# Afg1l – AFG1-like ATPase, Mus musculus

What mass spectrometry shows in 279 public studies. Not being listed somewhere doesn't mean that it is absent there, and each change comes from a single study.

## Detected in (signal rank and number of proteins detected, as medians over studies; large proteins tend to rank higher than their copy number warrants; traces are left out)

• cardiomyocytes | no. 380 of 1800 (3 studies, 350 to 380)
• left ventricle | no. 640 of 4700 (6 studies, 460 to 970)
• right ventricle | no. 720 of 4800 (4 studies, 530 to 850)
• heart left ventricle | no. 590 of 2900 (7 studies, 530 to 1100)
• adipose tissue | no. 930 of 6500 (1 study)
• left atrium | no. 890 of 5300 (2 studies, 860 to 920)
• brown adipose tissue | no. 860 of 4300 (11 studies, middle half 600 to 1000)
• heart | no. 810 of 3700 (32 studies, middle half 660 to 1100)
• right atrium | no. 1000 of 5500 (2 studies, 1000 to 1100)
• gastric epithelial cells | no. 990 of 4400 (1 study)
• colon epithelium (Mus musculus with Citrobacter rodentium) | no. 1200 of 6300 (1 study)
• diaphragm | no. 1400 of 6100 (1 study)
• muscle-tendon junction | no. 1200 of 3400 (1 study)
• soleus muscle | no. 1400 of 4900 (4 studies, 1100 to 2200)
• heart infarct border zone | no. 1200 of 2900 (1 study)
• colon epithelial cells | no. 1900 of 6800 (3 studies, 1500 to 2400)
• skeletal muscle fibers | no. 1000 of 1800 (1 study)
• hepatocytes | no. 2100 of 7100 (2 studies)
• kidney tubules | no. 2000 of 6100 (2 studies, 1900 to 2000)
• kidney | no. 1900 of 5200 (21 studies, middle half 1400 to 2200)
• muscle | no. 1600 of 3500 (2 studies, 1500 to 1700)
• astrocytes | no. 2300 of 6800 (2 studies, 2200 to 2400)
• ovary | no. 2200 of 5900 (1 study)
• epididymal white adipose tissue | no. 2300 of 6100 (2 studies, 1600 to 2900)
• skeletal muscle | no. 1800 of 3700 (10 studies, middle half 1500 to 2400)
• pancreatic islets | no. 2600 of 7200 (4 studies, 1600 to 3300)
• quadriceps muscle | no. 2100 of 4700 (2 studies, 2100 to 2200)
• KP-1 cells | no. 1900 of 3600 (1 study)
• gastrocnemius muscle | no. 2000 of 4100 (3 studies, 1800 to 2300)
• hepatoma cells | no. 3000 of 8600 (1 study)
• KPK cells | no. 2000 of 3700 (1 study)
• subcutaneous adipose tissue | no. 3200 of 8700 (1 study)
• rectus femoris muscle | no. 1800 of 2700 (1 study)
• retina | no. 2900 of 7300 (3 studies, 2400 to 4800)
• forebrain | no. 3000 of 7600 (1 study)
• reprogrammed hepatocytes | no. 2100 of 3800 (1 study)
• thalamus | no. 3300 of 8800 (1 study)
• glomeruli | no. 3400 of 9700 (1 study)
• femur | no. 2800 of 6200 (1 study)
• tendon | no. 2100 of 3600 (1 study)
• podocytes | no. 3100 of 7400 (1 study)
• Hepa 1-6 cells | no. 3100 of 7800 (1 study)
• primary neurons | no. 3500 of 9200 (1 study)
• stomach | no. 3200 of 7700 (3 studies, 2300 to 5500)
• tibialis anterior muscle | no. 2000 of 3000 (1 study)
• osteoclasts | no. 2200 of 3500 (1 study)
• thoracic aorta | no. 3300 of 7900 (1 study)
• gonadal adipose tissue | no. 3000 of 6400 (1 study)
• liver | no. 2800 of 5700 (49 studies, middle half 2400 to 3400)
• aorta | no. 2400 of 4200 (2 studies, 1700 to 3100)
• cerebellum | no. 3100 of 6600 (5 studies, 410 to 4000)
• midbrain | no. 2800 of 5100 (1 study)
• visceral adipose tissue | no. 3700 of 8700 (1 study)
• subcutaneous white adipose tissue | no. 3100 of 6100 (3 studies, 1500 to 3300)
• liver endothelial cells | no. 2500 of 4100 (1 study)
• kidney glomerulus | no. 3700 of 8800 (1 study)
• intestinal epithelial cells | no. 3400 of 7300 (1 study)
• ML-1 cells | no. 3400 of 7000 (1 study)
• submandibular gland | no. 2500 of 3900 (1 study)
• GT1-7 cells | no. 2700 of 4200 (1 study)
• prefrontal cortex | no. 3300 of 6200 (3 studies, 1900 to 3600)
• cancer-associated fibroblasts | no. 3200 of 5500 (1 study)
• large intestine | no. 3700 of 7300 (1 study)
• striatum | no. 3500 of 6500 (5 studies, 2400 to 4100)
• cortex | no. 3600 of 6700 (1 study)
• brain | no. 3400 of 6000 (19 studies, middle half 3000 to 3700)
• lung | no. 3700 of 7000 (7 studies, 1300 to 5400)
• Hoxb8-derived macrophages | no. 3200 of 5100 (2 studies, 2700 to 3700)
• hippocampus | no. 3500 of 6200 (12 studies, middle half 2900 to 3800)
• C2C12 cells | no. 3800 of 7200 (1 study)
• brain endothelial cells | no. 3600 of 6400 (2 studies, 3500 to 3700)
• BV-2 cells | no. 3800 of 7100 (2 studies, 3300 to 4300)
• small intestine | no. 3800 of 6900 (1 study)
• MIN6 cells | no. 4200 of 8300 (1 study)
• glomerulus | no. 3300 of 5100 (4 studies, 2000 to 4200)
• liver-recruited macrophages | no. 3200 of 4600 (1 study)
• liver sinusoidal endothelial cells | no. 3800 of 6500 (1 study)
• spleen | no. 4400 of 8600 (3 studies, 2100 to 6100)
• nucleus accumbens | no. 3400 of 5400 (1 study)
• microglia | no. 4100 of 7400 (3 studies, 4000 to 5600)
• mIMCD3 cells | no. 3500 of 5500 (1 study)
• B16 cells | no. 3500 of 5600 (1 study)
• hypothalamus | no. 4000 of 7100 (2 studies, 3800 to 4200)
• B cells | no. 4200 of 7500 (1 study)
• immortalized macrophages | no. 3400 of 4900 (1 study)
• pancreas | no. 4200 of 7400 (2 studies, 3900 to 4600)
• CD4+ T cells | no. 4200 of 7100 (1 study)
• bone marrow-derived macrophages | no. 4000 of 6400 (4 studies, 1900 to 4300)
• pluripotent stem cells | no. 4200 of 7000 (1 study)
• B16-F10 cells | no. 4400 of 7400 (1 study)
• spinal cord macrophages | no. 4800 of 8400 (1 study)
• hippocampal neurons | no. 4700 of 8000 (1 study)
• distal colon | no. 4100 of 6000 (1 study)
• intestine | no. 4700 of 7800 (2 studies, 4300 to 5100)
• IMG microglial cells | no. 4700 of 7700 (2 studies, 4600 to 4800)
• colon | no. 4800 of 8200 (4 studies, 1800 to 4900)
• dorsal root ganglion | no. 4800 of 7900 (3 studies, 3000 to 4800)
• neural retina | no. 4300 of 6200 (2 studies, 3700 to 4800)
• cerebral cortex | no. 4500 of 6900 (6 studies, 2700 to 4900)
• embryonic fibroblasts | no. 4800 of 7800 (2 studies, 4500 to 5100)
• gonadal white adipocytes | no. 5100 of 7600 (1 study)

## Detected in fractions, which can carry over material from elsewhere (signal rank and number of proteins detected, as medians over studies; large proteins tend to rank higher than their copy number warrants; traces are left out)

• heart, mitochondria | no. 270 of 1700 (5 studies, 190 to 550)
• heart, decellularized extracellular matrix | no. 440 of 2600 (1 study)
• brown adipose tissue, mitochondria | no. 300 of 1100 (6 studies, 200 to 310)
• kidney, mitochondria | no. 420 of 1600 (1 study)
• heart, membranes | no. 770 of 4900 (1 study)
• heart left ventricle, soluble fraction | no. 850 of 3800 (1 study)

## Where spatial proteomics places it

• mitochondrion | liver

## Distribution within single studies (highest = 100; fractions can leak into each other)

• brown adipose tissue mitochondria 100, heart mitochondria 76, kidney mitochondria 46, liver mitochondria 11
• right ventricle 100, left ventricle 92, left atrium 43, right atrium 37
• kidney 100, liver 64, brain 40
• kidney 100, lung 20
• kidney 100, liver 49, brain 41
• heart 100, kidney 47, stomach 46, brain 31, down to bone marrow 10
• dorsal spinal cord 100, dorsal root ganglion 24, sciatic nerve 12
• fractions of 4T1 cells: blebbisomes 100, motile vesicles 32, 2800 g pellet 10

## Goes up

• biceps femoris muscle of young mice | voluntary wheel running vs sedentary, male mice at ZT4 | 1.6-fold (n=3)
• biceps femoris muscle of young mice | voluntary wheel running vs sedentary, male mice at ZT16 | 1.7-fold (n=3)
• brain of C57BL/6J mice | 4 weeks vs 1 week of age | 1.9-fold (n=9)
• brown adipose tissue of mice | 12 weeks high-fat diet vs chow diet, in wild type | 1.8-fold (n=4)
• C2C12 mouse myoblast cells | Zbed6 knockout vs wild type | 1.6-fold
• mouse embryonic fibroblasts and early iPSC colonies during reprogramming with Yamanaka factors | CYLD-deficient vs wild-type, day 3 of reprogramming | 1.6-fold (n=3)
• mouse embryonic fibroblasts and early iPSC colonies during reprogramming with Yamanaka factors | day 3 vs day 0 of reprogramming, wild-type | 2.2-fold (n=3)
• inguinal white adipose tissue of adult male C57BL/6J mice | high-fat diet-induced obesity vs chow-fed control | 1.7-fold (n=5)
• kidney of C57BL/6J mice | 4 weeks vs 1 week of age | 3.7-fold (n=10)
• Slc33a1 knockout KPK mouse lung cancer cells | Slc33a1 knockout with empty vector vs Slc33a1 cDNA add-back | 1.3-fold (n=3)
• liver of mice | liver-specific Lonp1 knockout vs wild type | 1.7-fold (n=3)
• quadriceps muscle of young mice | voluntary wheel running vs sedentary, female mice at ZT16 | 1.5-fold (n=3)
• spleen of C57BL/6J mice | 4 weeks vs 1 week of age | 2.3-fold (n=10)
• subcutaneous white adipose tissue of male C57BL/6J mice | cold (5 °C) vs thermoneutral (30 °C), 3 weeks | 5.2-fold (n=5)
• white adipose tissue of mice | 5% protein vs 20% protein diet, both high-carbohydrate, wild type | 3.7-fold (n=4)

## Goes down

• whole aorta of Srf-floxed mice treated with tamoxifen | smooth muscle Srf knockout vs Cre-negative control | 1.6-fold (n=6)
• primary B cells from mouse lymph nodes, activated in culture | LPS + IL-4 stimulation vs naive | 4.4-fold (n=3)
• primary B cells from mouse lymph nodes | activated vs naive | 2.5-fold (n=3)
• CD19+ B cells sorted from lymph nodes of adult C57BL/6 mice | LPS and IL-4 (24 h) vs naive | 1.6-fold (n=3)
• B cells purified from lymph nodes of adult C57BL/6 mice | anti-CD40 + IL-4 (40 h) vs naive | 3-fold (n=3)
• B cells purified from lymph nodes of adult C57BL/6 mice | anti-IgM (40 h) vs naive | 4.1-fold (n=3)
• B cells purified from lymph nodes of adult C57BL/6 mice | anti-IgM + anti-CD40 (40 h) vs naive | 3.1-fold (n=3)
• B cells purified from lymph nodes of adult C57BL/6 mice | anti-IgM + anti-CD40 + IL-4 (40 h) vs naive | 9.1-fold (n=3)
• B cells purified from lymph nodes of adult C57BL/6 mice | anti-IgM + IL-4 (40 h) vs naive | 8.2-fold (n=3)
• membrane fraction of bone marrow cells from INR leukemic mice co-cultured with bone marrow endothelial cells | Compound 27 Elovl1 inhibitor (7 days) vs vehicle | 2.3-fold (n=3)
• crude mitochondrial fraction from brown adipose tissue of adult mice | cold (6 °C) for 24 h vs thermoneutrality (30 °C) | 1.8-fold (n=3)
• brown adipose tissue of adult mice | germline Ucp1 knockout vs wild type | 1.4-fold (n=8)
• brown adipose tissue of mice | Emc3 knockout vs floxed control | 1.7-fold (n=3)
• EpCAM+ colonic epithelial cells sorted from distal colon of C57BL/6 mice | wild-type C. rodentium-attached cells (6 dpi) vs uninfected | 1.7-fold (n=3)
• EpCAM+ colonic epithelial cells sorted from distal colon of C57BL/6 mice | CRM12 C. rodentium-attached cells (6 dpi) vs uninfected | 1.6-fold (n=3)
• hearts of 26-day-old Bud23 fl/fl mice | Bud23 knockout (Mck-Cre) vs Cre-negative littermate control | 1.9-fold (n=3)
• heart tissue of mice | heterozygous Chchd10 mutant knock-in vs wild type | 1.8-fold (n=4)
• Percoll-purified mitochondria from hearts of mice | Lrpprc knockout vs control | 1.7-fold (n=3)
• hearts of mice | AAV wild-type Rbm20 vs PBS, in wild-type mice | 1.5-fold (n=4)
• immortalized mouse macrophages with CRISPR MARCKS knockout | LPS (6 h) vs untreated, in MARCKS knockout cells | 1.7-fold (n=3)
• immortalized mouse macrophages with CRISPR MARCKS knockout | LPS (24 h) vs untreated, in MARCKS knockout cells | 1.6-fold (n=3)
• intestinal epithelial cells isolated from the colon of mice | wild-type Citrobacter rodentium infection vs uninfected | 1.3-fold (n=2)
• mouse kidney medullary (KM) cells | ethanol vs untreated, in Bbs4 knockout cells | quantified only in Bbs4 KO untreated (n=3)
• cultured primary mouse mast cells | IgE, IL-4 and IL-33 vs untreated | 1.7-fold (n=4)
• right ventricle of mice | Pkp2 conditional knockout vs control | 1.6-fold (n=5)
• visceral white adipose tissue of adult male C57BL/6 mice | high-fat diet vs control diet | 2-fold (n=6)

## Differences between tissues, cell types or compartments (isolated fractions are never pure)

• Mus musculus | distal vs proximal colon epithelium | 1.6-fold higher (n=4)
• Mus musculus | dorsal spinal cord vs dorsal root ganglia | 4.3-fold higher (n=6)
• Mus musculus mitochondria | kidney vs liver | 3.9-fold higher (n=5)
• Mus musculus | kidney vs brain | 2.5-fold higher (n=2)
• Mus musculus | kidney vs brain | 2.4-fold higher (n=2)
• Mus musculus nuclear extract | kidney vs liver, ZT4 | 2-fold higher (n=3)
• Mus musculus nuclear extract | kidney vs liver, ZT7 | 1.7-fold higher (n=3)
• Mus musculus nuclear extract | kidney vs liver, ZT10 | 3.6-fold higher (n=3)
• heart tissue of mice | left atrium vs left ventricle | 2.1-fold lower (n=3)
• Mus musculus mitochondria | liver vs heart | 7.4-fold lower (n=5)
• Mus musculus | liver vs brain | 1.6-fold higher (n=2)
• Mus musculus | lung vs kidney | 5.6-fold lower (n=3)
• Mus musculus nuclear extract | lung vs liver, ZT10 | 1.7-fold lower (n=3)
• heart tissue of mice | right atrium vs right ventricle | 2.8-fold lower (n=3)
• soleus muscle of mice, dissected into parts | tendon vs muscle-tendon junction | 2.2-fold lower (n=4)